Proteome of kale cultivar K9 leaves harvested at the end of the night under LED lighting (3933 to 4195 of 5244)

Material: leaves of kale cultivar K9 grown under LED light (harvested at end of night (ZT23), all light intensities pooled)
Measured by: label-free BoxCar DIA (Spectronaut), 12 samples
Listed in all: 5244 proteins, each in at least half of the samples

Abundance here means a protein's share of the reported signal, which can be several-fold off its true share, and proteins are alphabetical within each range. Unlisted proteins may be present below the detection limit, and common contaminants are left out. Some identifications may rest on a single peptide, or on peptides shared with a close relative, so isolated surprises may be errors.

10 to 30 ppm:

| gene or accession | description |
| --- | --- |
| A0A0D2ZS05 | Uncharacterized protein |
| A0A0D2ZSF3 | F-box domain-containing protein |
| A0A0D3A1X9 | Arginine decarboxylase |
| A0A0D3A2N6 | Protein kinase domain-containing protein |
| A0A0D3A5Q0 | Dirigent protein |
| A0A0D3A656 | Acyl carrier protein |
| A0A0D3AC42 | Dynamin-type G domain-containing protein |
| A0A0D3ACG2 | Ras-related protein Rab7 |
| A0A0D3AE14 | RRM domain-containing protein |
| A0A0D3AEA6 | DUF667 domain-containing protein |
| A0A0D3AG60 | Tyrosyl-tRNA synthetase |
| A0A0D3AI00 | Gamma-tubulin complex component |
| A0A0D3AIG0 | Peptidase_M3 domain-containing protein |
| A0A0D3AJZ8 | Dolichyl-diphosphooligosaccharide--protein glycotransferase |
| A0A0D3AKE1 | Replication factor C subunit 1 |
| A0A0D3ATE2 | DUF760 domain-containing protein |
| A0A0D3AVH1 | Epimerase domain-containing protein |
| A0A0D3AWY9 | acetyl-CoA C-acyltransferase |
| A0A0D3B1R4 | mRNA cap-binding protein |
| A0A0D3B3R0 | RRM domain-containing protein |
| A0A0D3B3W9 | RRM domain-containing protein |
| A0A0D3B5Q4 | G protein gamma domain-containing protein |
| A0A0D3B5U7 | MIF4G domain-containing protein |
| A0A0D3B649 | Cysteine proteinase inhibitor |
| A0A0D3BCH2 | Translocation protein SEC62 |
| A0A0D3BDY9 | Purple acid phosphatase |
| A0A0D3BIQ1 | Uncharacterized protein |
| A0A0D3BM28 | Protein arginine N-methyltransferase |
| A0A0D3BQ94 | DAGKc domain-containing protein |
| A0A0D3BXU2 | Pectate lyase |
| A0A0D3BYK5 | Clustered mitochondria protein homolog |
| A0A0D3C6C6 | MSP domain-containing protein |
| A0A0D3C734 | Germin-like protein |
| A0A0D3C8W1 | Uncharacterized protein |
| A0A0D3CCI5 | Methyltransf_11 domain-containing protein |
| A0A0D3CCQ4 | Ubiquitin |
| A0A0D3CJ45 | C2 domain-containing protein |
| A0A0D3CJF9 | TPR_REGION domain-containing protein |
| A0A0D3CJW9 | DUF3700 domain-containing protein |
| A0A0D3CLI2 | CAP-Gly domain-containing protein |
| A0A0D3CMS1 | Mediator of RNA polymerase II transcription subunit 14 |
| A0A0D3CTP6 | UMP pyrophosphorylase |
| A0A0D3CY83 | Beta-hexosaminidase eukaryotic type N-terminal domain-containing protein |
| A0A0D3CZP9 | Bet_v_1 domain-containing protein |
| A0A0D3D0T5 | CRAL-TRIO domain-containing protein |
| A0A0D3D1Z3 | WD_REPEATS_REGION domain-containing protein |
| A0A0D3DG40 | Pre-mRNA cleavage factor Im 25 kDa subunit |
| A0A0D3DH09 | Glutamine amidotransferase type-1 domain-containing protein |
| A0A0D3DHD7 | Tocopherol cyclase |
| A0A0D3DI50 | Uncharacterized protein |
| A0A0D3DJQ4 | Protein kinase domain-containing protein |
| A0A0D3DJU0 | Chromo domain-containing protein |
| A0A0D3DL96 | SH3 domain-containing protein |
| A0A0D3DMS1 | Pectate lyase |
| A0A0D3DMX4 | S10_plectin domain-containing protein |
| A0A0D3DT16 | ABC transporter domain-containing protein |
| A0A0D3DVW7 | Protein kinase domain-containing protein |
| A0A0D3E1Y8 | CRAL-TRIO domain-containing protein |
| A0A0D3E358 | Uncharacterized protein |
| A0A0D3E4M7 | J domain-containing protein |
| A0A0D3E5W8 | 3-oxoacyl-[acyl-carrier-protein] reductase |
| A0A0D3EDA3 | Histone H2B |
| A0A0D3EE94 | Inosine/uridine-preferring nucleoside hydrolase domain-containing protein |
| A0A0D3EG08 | Geranylgeranyl transferase type-2 subunit beta |

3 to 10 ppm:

| gene or accession | name |
| --- | --- |
| A0A0D2ZR55 | N-acetyl-glutamate semialdehyde dehydrogenase |
| A0A0D2ZRE6 | ABC transporter domain-containing protein |
| A0A0D2ZRY5 | Exonuclease domain-containing protein |
| A0A0D2ZRY9 | Delta(3)-Delta(2)-enoyl-CoA isomerase |
| A0A0D2ZVU2 | FBA_1 domain-containing protein |
| A0A0D3A0Z6 | alanine--glyoxylate transaminase |
| A0A0D3A1F3 | Thioredoxin domain-containing protein |
| A0A0D3A1K3 | Serine carboxypeptidase S28 family protein |
| A0A0D3A1M4 | Uncharacterized protein |
| A0A0D3A270 | Dynamin-type G domain-containing protein |
| A0A0D3A349 | Helitron_like_N domain-containing protein |
| A0A0D3A3S3 | RPN1 N-terminal domain-containing protein |
| A0A0D3A441 | RNA helicase |
| A0A0D3A4E2 | ADP-ribosyl cyclase/cyclic ADP-ribose hydrolase |
| A0A0D3A4J4 | MORF/ORRM1/DAG-like MORF domain-containing protein |
| A0A0D3A4R7 | Uncharacterized protein |
| A0A0D3A5Z6 | NADPH--cytochrome P450 reductase |
| A0A0D3A6T9 | TOG domain-containing protein |
| A0A0D3A7E2 | Nuclear proteasome inhibitor UBLCP1 |
| A0A0D3A7X3 | SpoU_methylase domain-containing protein |
| A0A0D3A925 | DUF4283 domain-containing protein |
| A0A0D3A946 | Uncharacterized protein |
| A0A0D3AAT2 | FYVE-type domain-containing protein |
| A0A0D3ABE7 | Uncharacterized protein |
| A0A0D3ABW6 | CREG-like beta-barrel domain-containing protein |
| A0A0D3AC11 | Chorein_N domain-containing protein |
| A0A0D3ACV4 | Uncharacterized protein |
| A0A0D3AD99 | CTLH domain-containing protein |
| A0A0D3ADB9 | Uncharacterized protein |
| A0A0D3ADZ0 | Protein kinase domain-containing protein |
| A0A0D3AE18 | SAM_MT_RSMB_NOP domain-containing protein |
| A0A0D3AEV0 | RNA helicase |
| A0A0D3AF42 | GBF-interacting protein 1 N-terminal domain-containing protein |
| A0A0D3AF53 | Uncharacterized protein |
| A0A0D3AFL0 | PITH domain-containing protein |
| A0A0D3AG00 | Stearoyl-[acyl-carrier-protein] 9-desaturase |
| A0A0D3AI94 | NAD-dependent protein deacylase |
| A0A0D3AIC1 | Pectinesterase |
| A0A0D3AJV4 | Hydrolase_4 domain-containing protein |
| A0A0D3AK52 | Nuclear pore complex protein NUP1 |
| A0A0D3ALB5 | Trafficking protein particle complex subunit |
| A0A0D3ALZ8 | Microtubule-associated protein MAP65-1a |
| A0A0D3ANC0 | Glucan endo-1,3-beta-D-glucosidase |
| A0A0D3APA4 | Plastid division regulator MinE |
| A0A0D3APP2 | Ribosomal_L18e/L15P domain-containing protein |
| A0A0D3ARE8 | DUF4057 domain-containing protein |
| A0A0D3AT28 | Tr-type G domain-containing protein |
| A0A0D3ATY8 | Uncharacterized protein |
| A0A0D3AV89 | C2 domain-containing protein |
| A0A0D3AVF1 | C3H1-type domain-containing protein |
| A0A0D3AX02 | type I protein arginine methyltransferase |
| A0A0D3AXA4 | 40S ribosomal protein S21 |
| A0A0D3AXD2 | Lon protease homolog, mitochondrial |
| A0A0D3AY80 | Ribonuclease |
| A0A0D3AZL4 | Pyr_redox_2 domain-containing protein |
| A0A0D3AZR8 | 3-oxoacyl-[acyl-carrier-protein] reductase |
| A0A0D3B0L0 | RNA helicase |
| A0A0D3B0L5 | ADP-ribosyl cyclase/cyclic ADP-ribose hydrolase |
| A0A0D3B0M0 | EngB-type G domain-containing protein |
| A0A0D3B1J9 | CENP-V/GFA domain-containing protein |
| A0A0D3B1N7 | BolA-like protein |
| A0A0D3B1X1 | DUF3700 domain-containing protein |
| A0A0D3B3M3 | DUF7725 domain-containing protein |
| A0A0D3B3V2 | SIS domain-containing protein |
| A0A0D3B3Z0 | Non-specific lipid-transfer protein |
| A0A0D3B589 | Phosphopyruvate hydratase |
| A0A0D3B5I5 | Ribosome biogenesis regulatory protein |
| A0A0D3B696 | TFIIB-type domain-containing protein |
| A0A0D3B6N5 | Ribosomal_L2_C domain-containing protein |
| A0A0D3B796 | V-type proton ATPase subunit a |
| A0A0D3B7N4 | Uncharacterized protein |
| A0A0D3B849 | Uncharacterized protein |
| A0A0D3B858 | Eukaryotic translation initiation factor 3 subunit A |
| A0A0D3B9J2 | Cytochrome P450 |
| A0A0D3B9R4 | WD_REPEATS_REGION domain-containing protein |
| A0A0D3BA76 | DUF7894 domain-containing protein |
| A0A0D3BB61 | Transmembrane 9 superfamily member |
| A0A0D3BBW1 | Endoplasmic reticulum transmembrane protein |
| A0A0D3BDB0 | Subtilisin-like protease |
| A0A0D3BDC5 | Uncharacterized protein |
| A0A0D3BEI7 | Small nuclear ribonucleoprotein E |
| A0A0D3BHP8 | Xylulose kinase |
| A0A0D3BHW7 | Uncharacterized protein |
| A0A0D3BI75 | Ribosome assembly factor mrt4 |
| A0A0D3BJI6 | SAP domain-containing protein |
| A0A0D3BM82 | Plasma membrane ATPase |
| A0A0D3BMH1 | Sucrose-phosphate phosphatase |
| A0A0D3BMP1 | DUF4005 domain-containing protein |
| A0A0D3BN41 | Uncharacterized protein |
| A0A0D3BNF0 | Foie-gras_1 domain-containing protein |
| A0A0D3BPQ7 | Neprosin PEP catalytic domain-containing protein |
| A0A0D3BQ55 | Histone deacetylase complex subunit SAP18 |
| A0A0D3BQE8 | Aamy domain-containing protein |
| A0A0D3BR43 | Aldo_ket_red domain-containing protein |
| A0A0D3BRG0 | VPS37 C-terminal domain-containing protein |
| A0A0D3BRY2 | Protein NAP1 |
| A0A0D3BRZ4 | eIF-2B GDP-GTP exchange factor subunit epsilon |
| A0A0D3BS22 | ABC-type xenobiotic transporter |
| A0A0D3BS39 | Methyltransf_11 domain-containing protein |
| A0A0D3BSB1 | Uncharacterized protein |
| A0A0D3BTI4 | Root phototropism protein 2 |
| A0A0D3BTV8 | 3-oxoacyl-[acyl-carrier-protein] reductase |
| A0A0D3BW66 | OTU domain-containing protein |
| A0A0D3BX55 | TBCC domain-containing protein 1 |
| A0A0D3BYG2 | Uncharacterized protein |
| A0A0D3BZF1 | Tubulin--tyrosine ligase-like protein 12 SET-like domain-containing protein |
| A0A0D3C270 | AAA domain-containing protein |
| A0A0D3C2E0 | CN hydrolase domain-containing protein |
| A0A0D3C3D2 | Protein root UVB sensitive/RUS domain-containing protein |
| A0A0D3C6H0 | RNA helicase |
| A0A0D3C6H1 | Remorin C-terminal domain-containing protein |
| A0A0D3C7Y5 | BHLH domain-containing protein |
| A0A0D3C8H3 | Uncharacterized protein |
| A0A0D3C8W5 | Rhamnogalacturonan endolyase |
| A0A0D3C9A7 | DNA (cytosine-5-)-methyltransferase |
| A0A0D3CAZ1 | Ribokinase |
| A0A0D3CBA6 | RING-type domain-containing protein |
| A0A0D3CCF6 | Uncharacterized protein |
| A0A0D3CDQ7 | Tobamovirus multiplication protein 2A |
| A0A0D3CE30 | Glucose-1-phosphate adenylyltransferase |
| A0A0D3CFY2 | Serine/threonine-protein kinase TOR |
| A0A0D3CGF5 | 14_3_3 domain-containing protein |
| A0A0D3CGU6 | CSC1-like protein |
| A0A0D3CGX4 | Methyltransferase |
| A0A0D3CHQ4 | Uncharacterized protein |
| A0A0D3CJW6 | Fiber protein Fb34 |
| A0A0D3CK57 | Uncharacterized protein |
| A0A0D3CK81 | NB-ARC domain-containing protein |
| A0A0D3CKA7 | Subtilisin-like protease |
| A0A0D3CKQ7 | YTH domain-containing protein |
| A0A0D3CLB6 | Superoxide dismutase |
| A0A0D3CLN6 | Uncharacterized protein |
| A0A0D3CMD1 | Procollagen-proline 4-dioxygenase |
| A0A0D3CMW1 | ATP-diphosphatase |
| A0A0D3CQ46 | Complex III subunit II |
| A0A0D3CRC7 | TSK-associating protein 1-like |
| A0A0D3CUW4 | Sinigrinase |
| A0A0D3CV18 | Actin-related protein 7 |
| A0A0D3CW09 | Methyltransferase |
| A0A0D3CY63 | 4-coumarate--CoA ligase |
| A0A0D3CZ64 | PfkB domain-containing protein |
| A0A0D3CZP7 | Bet_v_1 domain-containing protein |
| A0A0D3D0F7 | CTLH domain-containing protein |
| A0A0D3D235 | Uncharacterized protein |
| A0A0D3D291 | Tim44 domain-containing protein |
| A0A0D3D3J6 | LysM domain-containing protein |
| A0A0D3D8W3 | O-methyltransferase domain-containing protein |
| A0A0D3D9D7 | GB1/RHD3-type G domain-containing protein |
| A0A0D3D9F8 | HTH La-type RNA-binding domain-containing protein |
| A0A0D3DAM2 | Uncharacterized protein |
| A0A0D3DCW3 | Ubiquitin-like domain-containing protein |
| A0A0D3DCX3 | Non-specific serine/threonine protein kinase |
| A0A0D3DDX3 | FG-GAP repeat-containing protein |
| A0A0D3DEB5 | AB hydrolase-1 domain-containing protein |
| A0A0D3DFQ9 | Glucose-6-phosphate 1-epimerase |
| A0A0D3DG73 | Protein kinase domain-containing protein |
| A0A0D3DGP8 | 3-hydroxyacyl-CoA dehydrogenase |
| A0A0D3DGW1 | Calcium-transporting ATPase |
| A0A0D3DGW9 | Defensin-like protein |
| A0A0D3DH12 | 1-acyl-sn-glycerol-3-phosphate acyltransferase |
| A0A0D3DKQ1 | Patatin |
| A0A0D3DKZ1 | Phosphomevalonate kinase |
| A0A0D3DNB0 | ADP/ATP translocase |
| A0A0D3DQ21 | LEA_2 domain-containing protein |
| A0A0D3DRG1 | Factor of DNA methylation 1-5/IDN2 domain-containing protein |
| A0A0D3DRZ4 | WD_REPEATS_REGION domain-containing protein |
| A0A0D3DS11 | AB hydrolase-1 domain-containing protein |
| A0A0D3DSA5 | DHO_dh domain-containing protein |
| A0A0D3DT78 | Rab-GAP TBC domain-containing protein |
| A0A0D3DTC2 | Glucan endo-1,3-beta-D-glucosidase |
| A0A0D3DTG6 | LIM zinc-binding domain-containing protein |
| A0A0D3DTX9 | HP domain-containing protein |
| A0A0D3DU29 | RNA cytidine acetyltransferase |
| A0A0D3DU66 | RNA helicase |
| A0A0D3DU70 | Endo/exonuclease/phosphatase domain-containing protein |
| A0A0D3DW25 | Inositol-3-phosphate synthase |
| A0A0D3DWJ1 | VWFA domain-containing protein |
| A0A0D3DXC5 | LRRNT_2 domain-containing protein |
| A0A0D3DXG1 | SET domain-containing protein |
| A0A0D3DXI4 | Aminoalcoholphosphotransferase |
| A0A0D3E0C1 | Cell division cycle protein 123 homolog |
| A0A0D3E0G1 | 30S ribosomal protein S21, chloroplastic |
| A0A0D3E1R8 | Uncharacterized protein |
| A0A0D3E2H9 | LisH domain-containing protein |
| A0A0D3E2M1 | RRM domain-containing protein |
| A0A0D3E318 | Pollen Ole e 1 allergen and extensin family protein |
| A0A0D3E4S5 | Flavin-containing monooxygenase |
| A0A0D3E4V3 | O-fucosyltransferase family protein |
| A0A0D3E5X4 | Sulfotransferase |
| A0A0D3EA58 | ZnF_CDGSH domain-containing protein |
| A0A0D3EAX9 | Transcription termination factor MTERF8, chloroplastic |
| A0A0D3EC46 | glycerol-1-phosphatase |
| A0A0D3EE20 | Epimerase domain-containing protein |
| A0A0D3EF26 | Conserved oligomeric Golgi complex subunit 1 |
| A0A0D3EFN8 | NAC-A/B domain-containing protein |
| A0A0D3EGC8 | Peptidase A1 domain-containing protein |
| A0A0D3EHF7 | PX domain-containing protein |
| A0A0D3EI75 | J domain-containing protein |
| A0A0D3EID7 | Uncharacterized protein |